# Glutamine amidotransferase type-2 domain-containing protein (PA1307) in Pseudomonas aeruginosa [Q9I437]

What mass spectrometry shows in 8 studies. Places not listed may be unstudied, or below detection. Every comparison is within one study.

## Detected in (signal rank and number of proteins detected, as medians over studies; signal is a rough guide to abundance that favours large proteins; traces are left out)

  cultured cells	rank 1200 of 3300 (6 studies, 620 to 1500)
  cultured cells (Pseudomonas aeruginosa with Pseudomonas phage phiKZ)	rank 1300 of 2700 (1 study)
  cultured cells (Pseudomonas aeruginosa with Pseudomonas phage WCHPA-P1)	rank 2300 of 3400 (1 study)

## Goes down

  Pseudomonas aeruginosa cultured in LB medium to early stationary phase | oxaborole-resistant mutant 10 vs wild type | 1.7× (n=4)
  Pseudomonas aeruginosa cultured in LB medium to early stationary phase | oxaborole-resistant mutant 11 vs wild type | 1.6× (n=4)